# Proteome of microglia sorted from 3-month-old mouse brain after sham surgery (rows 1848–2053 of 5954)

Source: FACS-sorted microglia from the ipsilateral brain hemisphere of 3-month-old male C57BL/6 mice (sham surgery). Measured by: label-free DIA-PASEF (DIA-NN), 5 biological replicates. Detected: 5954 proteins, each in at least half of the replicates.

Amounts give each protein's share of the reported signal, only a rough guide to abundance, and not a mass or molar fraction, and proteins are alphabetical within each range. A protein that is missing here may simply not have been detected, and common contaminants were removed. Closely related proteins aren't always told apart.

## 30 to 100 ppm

* Acbd5
* Acp6
* Acss1
* Add1
* Adprh
* Aff4
* Ahnak
* Aimp1
* Akr7a2
* Aldh5a1
* Ankrd44
* Ap1g1
* Ap1s2
* Ap2s1
* Apip
* Arhgap22
* Arhgef11
* Arl3
* Asl
* Atl3
* Atp6ap2
* Atp6v1h
* Bles03
* Bloc1s1
* Bnip3l
* Ca2
* Camk1d
* Casp1
* Ccdc190
* Ccdc43
* Ccdc93
* Cep250
* Chmp1b2
* Coa3
* Commd1
* Copg2
* Coro1c
* Cpsf2
* Crat
* Csde1
* Cstf3
* Ctso
* Cybc1
* Dctn3
* Ddx39a
* Denr
* Dffa
* Dock4
* Dpm1
* Dpp7
* Dst
* Dync1li2
* Ebp
* Emc1
* Eps15
* Etf1
* Exosc8
* Farsa
* Foxk1
* Fuca1
* G3bp2
* Galc
* Gatad2a
* Gbp9
* Gigyf2
* Glmp
* Gm2a
* Golga4
* Golga5
* Golgb1
* Golph3
* Gpalpp1
* Gstk1
* Gtf2a1
* Gtf2h2
* Hdac2
* Hibch
* Hint2
* Hook3
* Hspa2
* Hsph1
* Idh3g
* Igkv1-88
* Ints14
* Ipo5
* Irf2
* Irf3
* Isca2
* Itm2b
* Iws1
* Junb
* Kgd4
* Klf3
* Kpna1
* Ktn1
* Lgalsl
* Lrpprc
* Lxn
* Lztfl1
* Magt1
* Maob
* Mbd2
* Me1
* Me2
* Med22
* Men1
* Metap2
* Mmut
* Mpi
* Mtcl2
* Myo18a
* Nampt
* Nasp
* Nedd4l
* Nelfb
* Nfrkb
* Nipsnap3b
* Nit2
* Nmi
* Nmt1
* Nploc4
* Nudt16l1
* Nudt5
* Nup155
* Nup37
* Opa1
* P2rx7
* Pafah1b1
* Papola
* Pbdc1
* Pcnt
* Pdia5
* Pds5a
* Phf10
* Phf3
* Pik3ap1
* Plcg2
* Plec
* Plgrkt
* Plod3
* Ppie
* Ppil3
* Ppp1r2
* Ptgr2
* Ptp4a1
* Rae1
* Rbm22
* Rbm5
* Rhob
* Rilpl1
* Rmdn1
* Rnf20
* Rpl28
* Rprd1a
* Rps6ka3
* Rras
* Rsf1
* Runx1
* Sar1b
* Scfd1
* Sec16a
* Sec24c
* Serpini1
* Sez6l2
* Sh3glb2
* Slc25a11
* Slc25a22
* Slc2a1
* Slc2a5
* Smad3
* Smap1
* Snx27
* Snx9
* Sord
* Srp68
* Srprb
* St3gal6
* Stx1b
* Stx4
* Syn2
* Sypl1
* Taf12
* Taf9
* Tmsb15l
* Top2b
* Tp53bp1
* Trappc6b
* Tuft1
* Txnl1
* Ubl5
* Uck1
* Ufl1
* Unc93b1
* Usp7
* Vbp1
* Vps28
* Vti1b
* Washc2
* Washc3
* Ylpm1
* Yy1
* Zc3h14
* Zc3h18
* Zfr
* Zmiz1
* Znf740